== PP_1775 (Metallo-beta-lactamase family protein), Pseudomonas putida ==

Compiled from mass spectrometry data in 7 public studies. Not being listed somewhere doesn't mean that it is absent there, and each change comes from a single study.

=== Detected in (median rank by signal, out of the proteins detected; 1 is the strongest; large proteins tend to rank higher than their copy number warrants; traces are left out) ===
cultured cells	no. 1300 of 2000 (7 studies, 1200 to 1900)

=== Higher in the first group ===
fleQ deletion vs parent strain, in engineered Pseudomonas putida KT2440 strain 2162 cells: 2.3x (n=4)
24 h vs 8 h in tubes, in Pseudomonas putida KT2440 engineered strain 2595: 4.4x (n=3)
acetate vs glucose as sole carbon source, in rhamnolipid-producing Pseudomonas putida JAG1 (KT2440 derivative) cells grown in M9 mineral medium: 1.6x (n=5)

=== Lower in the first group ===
isoprenol vs no isoprenol, in Pseudomonas putida KT2440 strain HGL0500 cultured in M9 glucose medium: 16x (n=3)